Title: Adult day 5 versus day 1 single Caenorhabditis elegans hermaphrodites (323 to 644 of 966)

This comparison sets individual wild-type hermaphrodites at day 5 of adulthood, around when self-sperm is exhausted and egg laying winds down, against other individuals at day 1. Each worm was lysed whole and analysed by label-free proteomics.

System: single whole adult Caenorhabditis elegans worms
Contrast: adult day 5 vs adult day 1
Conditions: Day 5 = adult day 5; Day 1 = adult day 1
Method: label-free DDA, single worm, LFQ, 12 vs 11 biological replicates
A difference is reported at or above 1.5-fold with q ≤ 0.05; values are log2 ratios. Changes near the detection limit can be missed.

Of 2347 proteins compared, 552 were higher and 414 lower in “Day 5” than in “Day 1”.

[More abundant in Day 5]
gene_name,name,log2_fold_change
C36C5.5,DUF19 domain-containing protein,+1.8
CELE_Y69H2.3,Follistatin-like domain-containing protein,+1.8
pgp-8,p-GlycoProtein related,+1.8
pcp-5,Prolyl carboxy peptidase like protein 5,+1.8
brp-1,Bypass of Response to Pheromone in yeast,+1.8
swm-1,Serine protease inhibitor swm-1,+1.8
lec-6,Galectin,+1.8
C02D5.4,Glutathione S-transferase omega,+1.8
far-1,Fatty-acid and retinol-binding protein 1,+1.8
pck-1,Phosphoenolpyruvate carboxykinase (GTP),+1.8
ZK550.6,Probable phytanoyl-CoA dioxygenase,+1.8
clec-41,C-type LECtin,+1.7
grd-3,Ground-like domain-containing protein,+1.7
cest-25,COesterase domain-containing protein,+1.7
cpz-1,Cathepsin Z-1,+1.7
spon-1,F-spondin,+1.7
nlp-77,DUF148 domain-containing protein,+1.7
CELE_T22B7.7,HotDog ACOT-type domain-containing protein,+1.7
CELE_W01A11.1,Epoxide hydrolase,+1.7
CELE_Y60A3A.21,Conserved secreted protein,+1.7
hint-3,HIT domain-containing protein,+1.7
ugt-25,UDP-glucuronosyltransferase,+1.7
gpx-5,Glutathione peroxidase,+1.6
zmp-4,ZnMc domain-containing protein,+1.6
C01B10.3,Endonuclease/exonuclease/phosphatase family protein,+1.6
lec-5,Galectin,+1.6
CELE_R13H4.2,Uncharacterized protein,+1.6
ctsa-1.1,Serine carboxypeptidase ctsa-1.1,+1.6
ttr-59,TransThyretin-Related family domain,+1.6
agl-1,Glycogen debrancher,+1.6
srp-6,SERPIN domain-containing protein,+1.6
sto-1,Stomatin-1,+1.6
scm-1,Secretory carrier-associated membrane protein,+1.6
fmo-3,Dimethylaniline monooxygenase,+1.6
CELE_K02F3.9,DUF148 domain-containing protein,+1.6
CELE_ZK822.2,DUF148 domain-containing protein,+1.6
CELE_ZC373.2,Secreted protein,+1.6
C18H9.6,Uncharacterized protein C18H9.6,+1.5
ttr-18,TransThyretin-Related family domain,+1.5
srp-7,SERPIN domain-containing protein,+1.5
CELE_Y105C5B.15,Purple acid phosphatase,+1.5
dhs-19,"DeHydrogenases, Short chain",+1.5
baf-1,Barrier-to-autointegration factor 1,+1.5
ogdh-2,Probable 2-oxoadipate dehydrogenase complex component E1 homolog,+1.5
CELE_ZK1055.7,Protein F37C4.5,+1.5
CELE_D1086.11,DUF19 domain-containing protein,+1.5
lec-4,Galectin,+1.5
hsp-17,SHSP domain-containing protein,+1.5
hgo-1,"Homogentisate 1,2-dioxygenase",+1.5
srp-2,SERPIN domain-containing protein,+1.5
stdh-1,Putative steroid dehydrogenase 1,+1.5
4D656,Endoplasmic reticulum transmembrane protein,+1.5
pck-2,Phosphoenolpyruvate carboxykinase (GTP),+1.5
C29F7.3,UMP-CMP kinase 1,+1.5
C53B7.2,TIL domain-containing protein,+1.5
tmed-1,GOLD domain-containing protein,+1.4
CELE_F35E12.10,CUB_2 domain-containing protein,+1.4
tba-7,Tubulin alpha chain,+1.4
CELE_Y57A10A.26,GST N-terminal domain-containing protein,+1.4
CELE_F54D5.4,DUF19 domain-containing protein,+1.4
cth-2,Putative cystathionine gamma-lyase 2,+1.4
CELE_F53H4.2,DUF19 domain-containing protein,+1.4
ctl-1,Catalase-2,+1.4
numr-2,NUclear localized Metal Responsive,+1.4
CELE_D1086.1,DUF19 domain-containing protein,+1.4
icl-1,Bifunctional glyoxylate cycle protein,+1.4
alh-9,Putative aldehyde dehydrogenase family 7 member A1 homolog,+1.4
CELE_F53F1.2,Aldo_ket_red domain-containing protein,+1.4
allo-1,Allophagy receptor allo-1,+1.4
CELE_F55H12.4,DB domain-containing protein,+1.4
clec-65,C-type LECtin,+1.4
C32D5.8,Thioredoxin domain-containing protein,+1.4
spp-2,Saposin B-type domain-containing protein,+1.4
cpn-3,Calponin-homology (CH) domain-containing protein,+1.4
CELE_Y53F4B.18,Amidase domain-containing protein,+1.4
ned-8,Ubiquitin-like protein NEDD8,+1.4
zig-11,Ig-like domain-containing protein,+1.3
oig-2,Ig-like domain-containing protein,+1.3
CELE_F59B1.2,Secreted protein,+1.3
upb-1,CN hydrolase domain-containing protein,+1.3
CELE_W07E11.1,Glutamate synthase (NADH),+1.3
bckd-1b,Transket_pyr domain-containing protein,+1.3
CELE_Y47G6A.33,C6 domain-containing protein,+1.3
col-140,Col_cuticle_N domain-containing protein,+1.3
CELE_T24H7.9,GyrI-like domain-containing protein,+1.3
pyk-2,Pyruvate kinase,+1.3
atic-1,AICAR transformylase/inosine monophosphate cyclohydrolase,+1.3
CELE_T12D8.5,Secreted protein,+1.3
ZK353.9,PITH domain-containing protein ZK353.9,+1.3
CELE_Y7A5A.1,Delta(24)-sterol reductase,+1.3
slc-25a21,SLC (SoLute Carrier) homolog,+1.3
CELE_M57.2,Geranylgeranyl transferase type-2 subunit alpha,+1.3
CELE_F55B11.2,DUF19 domain-containing protein,+1.3
clp-4,Calpain clp-4,+1.3
snb-1,Synaptobrevin-1,+1.3
cpn-4,Calponin-homology (CH) domain-containing protein,+1.3
cah-3,Putative carbonic anhydrase 3,+1.3
vps-37,VPS37 C-terminal domain-containing protein,+1.3
CELE_F17E9.4,TransThyretin-Related family domain,+1.3
CELE_Y71H2AM.20,Serine/threonine-protein phosphatase 2A activator,+1.3
CELE_ZC247.1,63 kDa sperm flagellar membrane protein,+1.3
spp-5,Saposin B-type domain-containing protein,+1.3
gst-39,Glutathione S-Transferase,+1.2
CELE_F35D11.4,CYTH domain-containing protein,+1.2
rop-1,RNA-binding protein RO60,+1.2
CELE_K11D12.13,BPTI/Kunitz inhibitor domain-containing protein,+1.2
nex-1,Annexin,+1.2
plin-1,Perilipin-1 homolog,+1.2
pah-1,Phenylalanine-4-hydroxylase,+1.2
CELE_F55B11.3,DUF19 domain-containing protein,+1.2
CELE_F21C10.10,3-hydroxyacyl-CoA dehydrogenase NAD binding domain-containing protein,+1.2
trip-4,ASC-1,+1.2
chil-10,Glyco_hydro_18 domain-containing protein,+1.2
sago-1,Piwi-like protein,+1.2
clp-7,Calpain catalytic domain-containing protein,+1.2
nxt-1,NTF2-related export protein,+1.2
CELE_ZK228.3,Acetyltransf_18 domain-containing protein,+1.2
vps-4,Vesicle-fusing ATPase,+1.2
AC3.5,Aminopeptidase-like protein AC3.5,+1.2
CELE_VF13D12L.3,Malate dehydrogenase,+1.2
sbds-1,Ribosome maturation protein SBDS,+1.2
csq-1,Calsequestrin,+1.2
CELE_ZK829.7,PKS_ER domain-containing protein,+1.2
nlp-40,Neuropeptide-like peptides nlp-40,+1.2
CELE_K07E3.4,Formate--tetrahydrofolate ligase,+1.2
npp-25,Transmembrane protein 33 homolog,+1.2
ZK1320.3,Uncharacterized protein ZK1320.3,+1.1
hrg-10,Heme Responsive protein,+1.1
nex-3,Annexin,+1.1
spp-14,Saposin B-type domain-containing protein,+1.1
gln-3,Glutamine synthetase,+1.1
mua-3,Transmembrane cell adhesion receptor mua-3,+1.1
qdpr-1,Quinoid DihydroPteridine Reductase,+1.1
gcs-1,Glutamate--cysteine ligase,+1.1
ivns-1,BTB domain-containing protein,+1.1
C34B2.8,NADH dehydrogenase [ubiquinone] 1 alpha subcomplex subunit 13,+1.1
kin-10,Casein kinase II subunit beta,+1.1
hsp-25,SHSP domain-containing protein,+1.1
scav-3,SCAVenger receptor (CD36 family) related,+1.1
acs-11,Fatty Acid CoA Synthetase family,+1.1
dhs-3,Protein dhs-3,+1.1
spl-3,Sphingosine Phosphate Lyase,+1.1
ZK1073.1,Uncharacterized protein ZK1073.1,+1.1
arf-1,ADP-ribosylation factor 1-like 2,+1.1
vha-5,V-type proton ATPase 116 kDa subunit a 2,+1.1
F38B2.4,Adenylate kinase isoenzyme 1,+1.1
cpt-1,Carnitine O-palmitoyltransferase,+1.1
nuc-1,Deoxyribonuclease-2,+1.1
gst-10,Glutathione S-transferase P 10,+1.1
zig-7,Zwei Ig domain protein zig-7,+1.1
C32E8.9,Ethylmalonyl-CoA decarboxylase,+1.1
C17C3.1,Palmitoyl-CoA hydrolase,+1.1
CELE_Y69E1A.5,Phosphatidylethanolamine-binding protein,+1.1
CELE_Y56A3A.19,Acyl carrier protein,+1.1
trx-4,Thioredoxin,+1.1
CELE_T19B10.2,DUF19 domain-containing protein,+1.1
C05D2.8,DUF3598 domain-containing protein,+1.1
CELE_T23G11.7,Vacuolar protein sorting-associated protein VTA1 homolog,+1.0
mup-4,Transmembrane matrix receptor MUP-4,+1.0
ubc-18,Ubiquitin-conjugating enzyme E2 ubc-18,+1.0
iff-1,Eukaryotic translation initiation factor 5A-1,+1.0

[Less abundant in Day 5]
gene,protein,log2_fold_change
dpy-18,Prolyl 4-hydroxylase subunit alpha-1,-1.3
clik-2,Calponin-like protein clik-2,-1.3
rpl-37.2,Large ribosomal subunit protein eL37,-1.3
hsp-60,"Chaperonin homolog Hsp-60, mitochondrial",-1.3
rps-17,Small ribosomal subunit protein eS17,-1.3
rps-25,Small ribosomal subunit protein eS25,-1.3
sqd-1,Homologous to Drosophila SQD (Squid) protein,-1.3
CELE_Y22D7AL.10,10 kDa chaperonin,-1.3
CELE_Y51H7C.13,CC domain-containing protein,-1.3
his-24,Histone 24,-1.2
phat-4,PHAryngeal gland Toxin-related,-1.2
puf-12,Pumilio domain-containing protein 12,-1.2
mrps-9,Small ribosomal subunit protein uS9m,-1.2
acox-1.5,Probable acyl-coenzyme A oxidase acox-1.5,-1.2
col-98,Col_cuticle_N domain-containing protein,-1.2
mrps-22,"Mitochondrial Ribosomal Protein, Small",-1.2
vbh-1,RNA helicase,-1.2
rack-1,Small ribosomal subunit protein RACK1,-1.2
C34C12.8,"GrpE protein homolog, mitochondrial",-1.2
mrpl-21,"Mitochondrial Ribosomal Protein, Large",-1.2
rps-29,40S ribosomal protein S29,-1.2
dao-5,Nucleolar protein dao-5,-1.2
mrpl-15,"39S ribosomal protein L15, mitochondrial",-1.2
nep-22,NEPrilysin metallopeptidase family,-1.2
mrps-28,"Mitochondrial Ribosomal Protein, Small",-1.2
CELE_R02F2.9,RF_PROK_I domain-containing protein,-1.1
ifp-1,Intermediate filament protein ifp-1,-1.1
tufm-1,"Elongation factor Tu, mitochondrial",-1.1
trap-2,Translocon-associated protein subunit beta,-1.1
mrpl-12,"Mitochondrial Ribosomal Protein, Large",-1.1
mrpl-37,"Mitochondrial Ribosomal Protein, Large",-1.1
map-2,Methionine aminopeptidase 2,-1.1
ile-1,ERGIC-53-like protein,-1.1
rps-21,Small ribosomal subunit protein eS21,-1.1
hsp-90,Heat shock protein 90,-1.1
hsp-75,HATPase_c domain-containing protein,-1.1
nep-17,NEPrilysin metallopeptidase family,-1.1
ngp-1,Nucleolar GTP-binding protein 2,-1.1
phb-2,Mitochondrial prohibitin complex protein 2,-1.1
laf-1,ATP-dependent RNA helicase laf-1,-1.1
sftb-1,SF3b1 domain-containing protein,-1.1
spp-17,Saposin B-type domain-containing protein,-1.1
lys-1,Lysozyme-like protein 1,-1.1
CELE_T28D6.6,OBG-type G domain-containing protein,-1.1
pab-1,Polyadenylate-binding protein,-1.1
gfm-1,"Elongation factor G, mitochondrial",-1.1
enpl-1,Endoplasmin homolog,-1.0
ahcy-1,Adenosylhomocysteinase,-1.0
C26B9.5,Serine protease K12H4.7,-1.0
Y54E10A.10,Ribosome production factor 2 homolog,-1.0
mag-1,Protein mago nashi homolog,-1.0
abcf-2,"ABC transporter, class F",-1.0
cct-3,T-complex protein 1 subunit gamma,-1.0
cct-6,T-complex protein 1 subunit zeta,-1.0
umps-1,Uridine 5'-monophosphate synthase,-1.0
C30G12.2,"DeHydrogenases, Short chain",-1.0
CELE_W08E12.7,Peptidase_M24 domain-containing protein,-1.0
F45G2.8,Mitochondrial import inner membrane translocase subunit tim-16,-1.0
mtrr-1,Methionine synthase reductase,-1.0
rps-27,Small ribosomal subunit protein eS27,-1.0
famh-136,FAM161 homolog famh-136,-1.0
fard-1,Fatty acyl-CoA reductase,-1.0
daf-31,N-alpha-acetyltransferase daf-31,-1.0
cct-5,T-complex protein 1 subunit epsilon,-1.0
rps-27A,Ubiquitin-like protein 1-ribosomal protein eS31 fusion protein,-1.0
CELE_W04C9.4,Uncharacterized protein,-1.0
nra-2,Nicalin,-1.0
hpo-18,"ATP synthase subunit epsilon, mitochondrial",-1.0
prp-21,Pre-RNA processing 21,-1.0
clec-47,C-type lectin domain-containing protein,-1.0
sec-61.b,Protein transport protein Sec61 subunit beta,-1.0
msp-77,Major sperm protein 77/79,-1.0
ctps-1,CTP synthase,-1.0
pycr-1,Pyrroline-5-carboxylate reductase,-1.0
pgl-1,Guanyl-specific ribonuclease pgl-1,-1.0
rsp-2,"Probable splicing factor, arginine/serine-rich 2",-1.0
his-1,Histone H4,-1.0
F09E5.8,Pyridoxal phosphate homeostasis protein,-1.0
ilys-5,Lysozyme,-1.0
pges-2,Microsomal prostaglandin E synthase 2,-1.0
acs-13,Arachidonate--CoA ligase,-1.0
pcp-3,Prolyl Carboxy Peptidase like,-1.0
CELE_R09H10.5,EGF-like domain-containing protein,-1.0
mrpl-34,L51_S25_CI-B8 domain-containing protein,-1.0
T24H10.1,Putative transcription elongation factor S-II,-1.0
cct-8,T-complex protein 1 subunit theta,-1.0
cct-2,T-complex protein 1 subunit beta,-1.0
larp-1,La-related protein 1,-1.0
C31C9.2,D-3-phosphoglycerate dehydrogenase,-1.0
cah-4,Alpha-carbonic anhydrase domain-containing protein,-0.9
dnj-11,DnaJ homolog subfamily C member 2,-0.9
cra-1,N-terminal acetyltransferase B complex subunit NAA25 homolog,-0.9
hrpr-1,Heterogeneous nuclear RibonucleoProtein (HnRNP) R homolog,-0.9
eef-1B.1,Probable elongation factor 1-beta/1-delta 1,-0.9
rplp-1,Large ribosomal subunit protein P1,-0.9
CELE_W04C9.2,MICOS complex subunit MIC13,-0.9
tsn-1,Staphylococcal nuclease domain-containing protein,-0.9
glp-4,Valine--tRNA ligase,-0.9
inf-1,Eukaryotic initiation factor 4A,-0.9
upp-1,Uridine and thymidine phosphorylase,-0.9
tin-44,Probable mitochondrial import inner membrane translocase subunit tin-44,-0.9
CELE_ZK550.3,Peptidase_M3 domain-containing protein,-0.9
CELE_K04C2.2,DNA polymerase V,-0.9
sams-1,Probable S-adenosylmethionine synthase 1,-0.9
F09B12.3,Putative phospholipase B-like 2,-0.9
phb-1,Mitochondrial prohibitin complex protein 1,-0.9
cct-7,T-complex protein 1 subunit eta,-0.9
fubl-2,K Homology domain-containing protein,-0.9
eef-1G,Probable elongation factor 1-gamma,-0.9
mrps-6,"Mitochondrial Ribosomal Protein, Small",-0.9
atp-4,"ATP synthase-coupling factor 6, mitochondrial",-0.9
nra-4,Nicotinic receptor-associated protein 4,-0.9
hsp-6,Heat shock protein hsp-6,-0.9
got-2.1,Aspartate aminotransferase,-0.9
CELE_R05H5.3,Thioredoxin domain-containing protein,-0.9
hrpk-1,Heterogeneous nuclear ribonucleoprotein K homolog,-0.9
ftn-2,Ferritin,-0.9
dlat-2,2-oxoacid_dh domain-containing protein,-0.9
mppa-1,Mitochondrial-processing peptidase subunit alpha,-0.9
F52B11.2,Probable phosphomannomutase,-0.9
CELE_T10F2.2,Mitochondrial ornithine transporter 1,-0.8
sfa-1,Branchpoint-bridging protein,-0.8
rpc-2,DNA-directed RNA polymerase subunit beta,-0.8
tomm-70,Mitochondrial import receptor subunit tomm-70,-0.8
mrpl-44,Large ribosomal subunit protein mL44,-0.8
CELE_F10E7.5,Ribosome assembly factor mrt4,-0.8
C14B9.2,Probable protein disulfide-isomerase A4,-0.8
htz-1,Histone H2A.V,-0.8
CELE_Y46E12BL.2,NUC173 domain-containing protein,-0.8
sucl-2,Succinate--CoA ligase,-0.8
pyr-1,Multifunctional protein pyr-1,-0.8
cysl-2,Bifunctional L-3-cyanoalanine synthase/cysteine synthase,-0.8
cmtr-1,Cap-specific mRNA (nucleoside-2'-O-)-methyltransferase 1,-0.8
hsp-1,Heat shock protein hsp-1,-0.8
hmg-11,HMG,-0.8
lpd-7,Pescadillo homolog,-0.8
mrps-17,Small ribosomal subunit protein uS17m,-0.8
sgt-1,Small Glutamine-rich Tetratrico repeat protein,-0.8
pqn-59,Prion-like (glutamine/asparagine-rich) domain bearing protein pqn-59,-0.8
tomm-20,Mitochondrial import receptor subunit TOM20 homolog,-0.8
T26G10.1,Putative ATP-dependent RNA helicase T26G10.1,-0.8
maph-1.3,Microtubule-Associated Protein Homolog,-0.8
rsp-1,"Probable splicing factor, arginine/serine-rich 1",-0.8
CELE_Y71H2AM.11,M20_dimer domain-containing protein,-0.8
gcn-1,TOG domain-containing protein,-0.8
eif-3.I,Eukaryotic translation initiation factor 3 subunit I,-0.8
nova-1,KH domain-containing protein,-0.8
cct-4,T-complex protein 1 subunit delta,-0.8
rps-24,40S ribosomal protein S24,-0.8
elo-1,Long chain fatty acid elongase 1,-0.8
gfat-1,Glutamine--fructose-6-phosphate transaminase (isomerizing),-0.8
CELE_H06I04.3,rRNA methyltransferase,-0.8
prp-19,Pre-mRNA-processing factor 19,-0.8
CELE_R07E3.1,Papain family cysteine protease,-0.8
gtbp-1,Ras GTPase-activating protein-binding protein gtbp-1,-0.8
haf-4,HAlF transporter (PGP related),-0.8
ntl-9,CCR4-NOT transcription complex subunit 9,-0.8
mrps-23,Small ribosomal subunit protein mS23,-0.8
xdh-1,Xanthine dehydrogenase,-0.8
hsp-12.2,Heat shock protein Hsp-12.2,-0.8
CELE_Y63D3A.7,Complex I-B8,-0.8